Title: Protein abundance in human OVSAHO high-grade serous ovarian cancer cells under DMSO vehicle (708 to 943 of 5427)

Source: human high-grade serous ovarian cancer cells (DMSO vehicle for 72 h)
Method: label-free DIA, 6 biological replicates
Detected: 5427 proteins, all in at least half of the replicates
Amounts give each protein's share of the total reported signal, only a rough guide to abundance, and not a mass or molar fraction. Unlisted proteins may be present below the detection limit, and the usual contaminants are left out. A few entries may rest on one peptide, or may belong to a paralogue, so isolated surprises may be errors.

gene	description	amount (%)
HEATR1	HEAT repeat-containing protein 1	0.017
OSBP	Oxysterol-binding protein 1	0.017
ITGB1	Integrin beta-1	0.017
PPP1R12A	Protein phosphatase 1 regulatory subunit 12A	0.017
RPL37A	Large ribosomal subunit protein eL43	0.017
LRRC47	Leucine-rich repeat-containing protein 47	0.017
GRPEL1	GrpE protein homolog 1, mitochondrial	0.017
ANXA7	Annexin A7	0.017
CYB5R3	NADH-cytochrome b5 reductase 3	0.017
PPP1CA	Serine/threonine-protein phosphatase PP1-alpha catalytic subunit	0.017
CAPZA2	F-actin-capping protein subunit alpha-2	0.017
ANXA4	Annexin A4	0.017
MTDH	Protein LYRIC	0.017
TXNL1	Thioredoxin-like protein 1	0.017
EIF1AX	Eukaryotic translation initiation factor 1A, X-chromosomal	0.017
OXSR1	Serine/threonine-protein kinase OSR1	0.017
SQSTM1	Sequestosome-1	0.017
CNPY2	Protein canopy homolog 2	0.017
DRAP1	Dr1-associated corepressor	0.017
PFDN6	Prefoldin subunit 6	0.017
PUF60	Poly(U)-binding-splicing factor PUF60	0.017
SRRM2	Serine/arginine repetitive matrix protein 2	0.016
CORO1B	Coronin-1B	0.016
RAB5C	Ras-related protein Rab-5C	0.016
U2AF1	Splicing factor U2AF 35 kDa subunit	0.016
NOP58	Nucleolar protein 58	0.016
ADSS2	Adenylosuccinate synthetase isozyme 2	0.016
PSMD3	26S proteasome non-ATPase regulatory subunit 3	0.016
TMCO1	Calcium load-activated calcium channel	0.016
H1-3	Histone H1.3	0.016
IGF2BP3	Insulin-like growth factor 2 mRNA-binding protein 3	0.016
PSMD4	26S proteasome non-ATPase regulatory subunit 4	0.016
ATP5PF	ATP synthase peripheral stalk subunit F6, mitochondrial	0.016
COTL1	Coactosin-like protein	0.016
DDT	D-dopachrome decarboxylase	0.016
CBX5	Chromobox protein homolog 5	0.016
PTK7	Inactive tyrosine-protein kinase 7	0.016
DNAJC2	DnaJ homolog subfamily C member 2	0.016
SLC25A3	Solute carrier family 25 member 3	0.016
RHOC	Rho-related GTP-binding protein RhoC	0.016
PTBP3	Polypyrimidine tract-binding protein 3	0.016
PDCD4	Programmed cell death protein 4	0.016
AIMP1	Aminoacyl tRNA synthase complex-interacting multifunctional protein 1	0.016
SRSF6	Serine/arginine-rich splicing factor 6	0.016
RPL21	Large ribosomal subunit protein eL21	0.016
ELOVL1	Very long chain fatty acid elongase 1	0.016
CAPN1	Calpain-1 catalytic subunit	0.016
PTBP1	Polypyrimidine tract-binding protein 1	0.016
CCDC124	Coiled-coil domain-containing protein 124	0.016
BIN1	Myc box-dependent-interacting protein 1	0.016
SF3B3	Splicing factor 3B subunit 3	0.016
SUPT16H	FACT complex subunit SPT16	0.016
U2AF2	Splicing factor U2AF 65 kDa subunit	0.016
SLIRP	SRA stem-loop-interacting RNA-binding protein, mitochondrial	0.016
EEF1A2	Elongation factor 1-alpha 2	0.016
BAZ1B	Tyrosine-protein kinase BAZ1B	0.016
SRP68	Signal recognition particle subunit SRP68	0.016
AIMP2	Aminoacyl tRNA synthase complex-interacting multifunctional protein 2	0.016
ARF3/ARF1	ADP-ribosylation factor 3	0.016
EIF3H	Eukaryotic translation initiation factor 3 subunit H	0.016
MRPS15	Small ribosomal subunit protein uS15m	0.016
TFG	Protein TFG	0.015
EBNA1BP2	Probable rRNA-processing protein EBP2	0.015
DYNC1LI1	Cytoplasmic dynein 1 light intermediate chain 1	0.015
UBTF	Nucleolar transcription factor 1	0.015
MAP2K5	Dual specificity mitogen-activated protein kinase kinase 5	0.015
NDUFA4	Cytochrome c oxidase subunit NDUFA4	0.015
NUDCD2	NudC domain-containing protein 2	0.015
GSTM3	Glutathione S-transferase Mu 3	0.015
APEH	Acylamino-acid-releasing enzyme	0.015
CD151	CD151 antigen	0.015
SF3B4	Splicing factor 3B subunit 4	0.015
RAB1B	Ras-related protein Rab-1B	0.015
CLINT1	Clathrin interactor 1	0.015
CBS	Cystathionine beta-synthase	0.015
EIF5	Eukaryotic translation initiation factor 5	0.015
COPZ1	Coatomer subunit zeta-1	0.015
CARM1	Histone-arginine methyltransferase CARM1	0.015
TCEA1	Transcription elongation factor A protein 1	0.015
TRA2B	Transformer-2 protein homolog beta	0.015
PPM1G	Protein phosphatase 1G	0.015
SARS1	Serine--tRNA ligase, cytoplasmic	0.015
SDHB	Succinate dehydrogenase [ubiquinone] iron-sulfur subunit, mitochondrial	0.015
OLA1	Obg-like ATPase 1	0.015
POR	NADPH--cytochrome P450 reductase	0.015
EIF3K	Eukaryotic translation initiation factor 3 subunit K	0.015
SEPTIN7	Septin-7	0.015
CBR1	Carbonyl reductase [NADPH] 1	0.015
SGTA	Small glutamine-rich tetratricopeptide repeat-containing protein alpha	0.015
SLC3A2	Amino acid transporter heavy chain SLC3A2	0.015
PDAP1	28 kDa heat- and acid-stable phosphoprotein	0.015
SF3A3	Splicing factor 3A subunit 3	0.015
PSMA3	Proteasome subunit alpha type-3	0.015
MYCBP	c-Myc-binding protein	0.015
SEC24C	Protein transport protein Sec24C	0.015
RCN3	Reticulocalbin-3	0.015
ARPC1B	Actin-related protein 2/3 complex subunit 1B	0.015
EPS15L1	Epidermal growth factor receptor substrate 15-like 1	0.015
CBX1	Chromobox protein homolog 1	0.015
UBE2L3	Ubiquitin-conjugating enzyme E2 L3	0.015
UBE2M	NEDD8-conjugating enzyme Ubc12	0.015
ACO2	Aconitate hydratase, mitochondrial	0.015
PLS3	Plastin-3	0.015
USO1	General vesicular transport factor p115	0.015
TNPO1	Transportin-1	0.015
FARSB	Phenylalanine--tRNA ligase beta subunit	0.015
STAU1	Double-stranded RNA-binding protein Staufen homolog 1	0.015
ATP5MK	ATP synthase F(0) complex subunit k, mitochondrial	0.015
KPNA2	Importin subunit alpha-1	0.015
OGFR	Opioid growth factor receptor	0.014
C11orf98	Uncharacterized protein C11orf98	0.014
SDHA	Succinate dehydrogenase [ubiquinone] flavoprotein subunit, mitochondrial	0.014
TMOD1	Tropomodulin-1	0.014
CD59	CD59 glycoprotein	0.014
BCLAF1	Bcl-2-associated transcription factor 1	0.014
SRP9	Signal recognition particle 9 kDa protein	0.014
GNS	N-acetylglucosamine-6-sulfatase	0.014
TUBA1C	Tubulin alpha-1C chain	0.014
VAPA	Vesicle-associated membrane protein-associated protein A	0.014
VPS4A	Vacuolar protein sorting-associated protein 4A	0.014
HLA-A	HLA class I histocompatibility antigen, A alpha chain	0.014
ATAD3A	ATPase family AAA domain-containing protein 3A	0.014
CTSL	Procathepsin L	0.014
GSN	Gelsolin	0.014
CNN2	Calponin-2	0.014
COL26A1	Collagen alpha-1(XXVI) chain	0.014
PSMC1	26S proteasome regulatory subunit 4	0.014
MGST2	Microsomal glutathione S-transferase 2	0.014
PRPF6	Pre-mRNA-processing factor 6	0.014
PCYT1A	Choline-phosphate cytidylyltransferase A	0.014
EDF1	Endothelial differentiation-related factor 1	0.014
VARS1	Valine--tRNA ligase	0.014
SAE1	SUMO-activating enzyme subunit 1	0.014
RTCB	RNA-splicing ligase RtcB homolog	0.014
CD81	CD81 antigen	0.014
MIX23	Protein MIX23	0.014
APRT	Adenine phosphoribosyltransferase	0.014
RNPS1	RNA-binding protein with serine-rich domain 1	0.014
RUNX3/RUNX2	Runt-related transcription factor 3	0.014
GBP1	Guanylate-binding protein 1	0.014
SF3B6	Splicing factor 3B subunit 6	0.014
MTA2	Metastasis-associated protein MTA2	0.014
PEPD	Xaa-Pro dipeptidase	0.014
GFUS	GDP-L-fucose synthase	0.014
NAXE	NAD(P)H-hydrate epimerase	0.014
CAND1	Cullin-associated NEDD8-dissociated protein 1	0.014
PQBP1	Polyglutamine-binding protein 1	0.014
GSDMD	Gasdermin-D	0.014
HK1	Hexokinase-1	0.014
TPM2	Tropomyosin beta chain	0.014
PFDN4	Prefoldin subunit 4	0.014
EIF3I	Eukaryotic translation initiation factor 3 subunit I	0.013
NHERF1	Na(+)/H(+) exchange regulatory cofactor NHE-RF1	0.013
PLD3	5'-3' exonuclease PLD3	0.013
RANGAP1	Ran GTPase-activating protein 1	0.013
CPSF6	Cleavage and polyadenylation specificity factor subunit 6	0.013
PRPF19	Pre-mRNA-processing factor 19	0.013
ACTR1B	Beta-centractin	0.013
GSPT2	Eukaryotic peptide chain release factor GTP-binding subunit ERF3B	0.013
PPP1R14B	Protein phosphatase 1 regulatory subunit 14B	0.013
ATAD3B	ATPase family AAA domain-containing protein 3B	0.013
PNPLA8	Calcium-independent phospholipase A2-gamma	0.013
PAFAH1B2	Platelet-activating factor acetylhydrolase IB subunit alpha2	0.013
GFPT1	Glutamine--fructose-6-phosphate aminotransferase [isomerizing] 1	0.013
ADRM1	Proteasomal ubiquitin receptor ADRM1	0.013
DYNC1H1	Cytoplasmic dynein 1 heavy chain 1	0.013
CHM	Rab proteins geranylgeranyltransferase component A 1	0.013
BOLA2	BolA-like protein 2	0.013
DHX15	ATP-dependent RNA helicase DHX15	0.013
PRKAR1A	cAMP-dependent protein kinase type I-alpha regulatory subunit	0.013
BUB3	Mitotic checkpoint protein BUB3	0.013
EIF2B4	Translation initiation factor eIF2B subunit delta	0.013
HNRNPH3	Heterogeneous nuclear ribonucleoprotein H3	0.013
EIF3A	Eukaryotic translation initiation factor 3 subunit A	0.013
PYM1	Partner of Y14 and mago	0.013
UBE2V2	Ubiquitin-conjugating enzyme E2 variant 2	0.013
SYNGR2	Synaptogyrin-2	0.013
RBM39	RNA-binding protein 39	0.013
FXR2	RNA-binding protein FXR2	0.013
KIF20A	Kinesin-like protein KIF20A	0.013
SRSF9	Serine/arginine-rich splicing factor 9	0.013
TRIM25	E3 ubiquitin/ISG15 ligase TRIM25	0.013
UQCRFS1	Cytochrome b-c1 complex subunit Rieske, mitochondrial	0.013
MANF	Mesencephalic astrocyte-derived neurotrophic factor	0.013
SMARCC2	SWI/SNF complex subunit SMARCC2	0.013
PAK1IP1	p21-activated protein kinase-interacting protein 1	0.013
CTNNA1	Catenin alpha-1	0.013
UQCC2	Ubiquinol-cytochrome c reductase complex assembly factor 2	0.013
DTD1	D-aminoacyl-tRNA deacylase 1	0.013
PGM1	Phosphoglucomutase-1	0.013
MRPL54	Large ribosomal subunit protein mL54	0.013
SUGP2	SURP and G-patch domain-containing protein 2	0.013
HNRNPUL1	Heterogeneous nuclear ribonucleoprotein U-like protein 1	0.013
DLG5	Disks large homolog 5	0.013
XRN2	5'-3' exoribonuclease 2	0.013
LANCL1	Glutathione S-transferase LANCL1	0.013
CTNNB1	Catenin beta-1	0.013
COPG1	Coatomer subunit gamma-1	0.013
C3	Complement C3	0.012
SNRPGP15/SNRPG	Putative small nuclear ribonucleoprotein G-like protein 15	0.012
ABCC5	ATP-binding cassette sub-family C member 5	0.012
ANP32E	Acidic leucine-rich nuclear phosphoprotein 32 family member E	0.012
NRAS	GTPase NRas	0.012
MKKS	Alternative protein MKKS	0.012
MT2A/MT1G/MT1X	Metallothionein-2	0.012
RRP12	RRP12-like protein	0.012
HP1BP3	Heterochromatin protein 1-binding protein 3	0.012
FLNC	Filamin-C	0.012
GART	Trifunctional purine biosynthetic protein adenosine-3	0.012
NME1	Nucleoside diphosphate kinase A	0.012
YWHAH	14-3-3 protein eta	0.012
USP5	Ubiquitin carboxyl-terminal hydrolase 5	0.012
SAR1B	Small COPII coat GTPase SAR1B	0.012
H3C15	Histone H3.2	0.012
PSMC5	26S proteasome regulatory subunit 8	0.012
GPX1	Glutathione peroxidase 1	0.012
SNRPB	Small nuclear ribonucleoprotein-associated proteins B and B'	0.012
USP39	Ubiquitin carboxyl-terminal hydrolase 39	0.012
PDCD10	Programmed cell death protein 10	0.012
SSRP1	FACT complex subunit SSRP1	0.012
CCAR1	Cell division cycle and apoptosis regulator protein 1	0.012
CAPS	Calcyphosin	0.012
GSTM2	Glutathione S-transferase Mu 2	0.012
TAPBP	Tapasin	0.012
NOP2	28S rRNA (cytosine(4447)-C(5))-methyltransferase	0.012
A0A096LPI6		0.012
TARBP1	tRNA (guanosine(18)-2'-O)-methyltransferase TARBP1	0.012
CTTN	Src substrate cortactin	0.012
SLC25A13	Electrogenic aspartate/glutamate antiporter SLC25A13, mitochondrial	0.012
GAR1	H/ACA ribonucleoprotein complex subunit 1	0.012
PPA2	Inorganic pyrophosphatase 2, mitochondrial	0.012
SIPA1L1	Signal-induced proliferation-associated 1-like protein 1	0.012
RECQL5	ATP-dependent DNA helicase Q5	0.012
EIF3F	Eukaryotic translation initiation factor 3 subunit F	0.012
HDAC1	Histone deacetylase 1	0.012
SNRPA	U1 small nuclear ribonucleoprotein A	0.012